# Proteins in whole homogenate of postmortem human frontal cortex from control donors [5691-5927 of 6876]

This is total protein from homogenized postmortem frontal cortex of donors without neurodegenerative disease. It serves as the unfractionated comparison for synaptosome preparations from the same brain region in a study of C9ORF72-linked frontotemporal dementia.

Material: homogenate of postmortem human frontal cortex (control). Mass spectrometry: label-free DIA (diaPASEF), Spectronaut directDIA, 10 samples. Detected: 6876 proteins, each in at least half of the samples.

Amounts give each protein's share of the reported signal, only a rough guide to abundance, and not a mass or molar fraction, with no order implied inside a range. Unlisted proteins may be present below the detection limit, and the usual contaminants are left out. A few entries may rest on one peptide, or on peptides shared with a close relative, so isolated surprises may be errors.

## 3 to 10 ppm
AAMP; ABCB8; ABHD12; ABHD6; ACBD5; ACOX2; ADCY9; AHSG; AKAP10; ANKRD34A; APOM; ARG2; ARHGEF10L; ARHGEF37; ARL2BP; ATG2B; ATL3; B3GNTL1; BAZ1B; BOD1L1.
BTN3A3; C2orf76; C8B; CAD; CCKBR; CCNH; CDC42SE2; CDH18; CDK17; CERS6; CFHR1; CHCHD4; CRELD1; CSMD1; CSMD2; CSNK1G2; CYP4F11; DDO; DDX21; DENND11.
DENND4C; DGKE; DIDO1; DMXL1; DNAAF10; DNAJC30; DPF2; DUS2; EFNA3; EFNB1; EIF2B2; ELP6; EMC4; EMILIN2; EPB41L5; EPHB4; EXOSC3; FAM177A1; FBLL1; FBXL4.
FBXO30; FHL3; FLRT3; FRMD8; FRYL; GABRB3; GATC; GCAT; GDAP2; GOPC; GPN1; GPRASP2; GPRIN3; GRAMD4; GRIN2A; GSPT2; HDAC8; HEATR5B; HEXIM1; HS1BP3.
HSD17B11; IFIT3; IFT27; IGKV1-6; IGLV4-69; INPP5E; INPP5F; IPO11; IRAG1; IRF2BP2; ITGA1; ITGA2; JAGN1; KCNH5; KCNQ2; KIF13A; KIF21B; LAMA1; LARP4B; LCK.
LCLAT1; LRRC8B; LSM5; MAN2A2; MAN2B1; MAP4K2; MARK4; MIA2; MLIP; MLST8; MOB3B; MOCS3; MPC2; MRM2; MRPL16; MVK; MYBPC3; MYO1E; NAT10; NAV3.
NDP; NDUFB11; NFATC2; NFIB; NLGN4X; NPRL2; NRSN1; NUCB2; NUDT1; NUP188; OAS3; OPA3; OR5AS1; OTUD7A; PARP4; PHACTR4; PIK3C2B; PLPPR2; PLXNA3; PML.
PNKD; POLR2G; POLR2K; POP4; PPFIA1; PPWD1; PRRC2A; PTRH2; PTS; PUM2; QTRT2; RAB28; RABEPK; RASA3; RASA4; RB1CC1; RBM15; RBM27; RBPJ; RC3H1.
RGS20; RGS4; RNF146; RNLS; ROBO1; RPAP1; RPS6KC1; RSPRY1; RTN2; SCD5; SCO2; SDHAF1; SDHD; SFN; SLC25A24; SLC6A15; SLC6A9; SLITRK4; SMC1A; SMCR8.
SMG9; SMIM13; SP110; SPATA2; SPINT2; SPRED1; SSR3; ST8SIA3; STARD3; STK38; SULT1A1; SUPT6H; SYNPO2; SYVN1; TAB3; TBC1D1; TENM2; TENM4; TEX2; TMED4.
TMED5; TMEFF1; TMEM120A; TMEM132E; TMEM256; TMEM94; TMTC3; TNK2; TPRKB; TRADD; TRIM26; TRIP12; TSPAN8; TTC4; TYRO3; UBAP2; UCKL1; ULK1; USP25; VASN.
VPS8; VSIR; WASHC2C; WBP4; WDR59; WWC1; XPO4; YAF2; YIPF6; YLPM1; ZBTB16; ZCCHC3; ZFYVE26; ZMAT3; ZNF573; ZNFX1; ZPR1.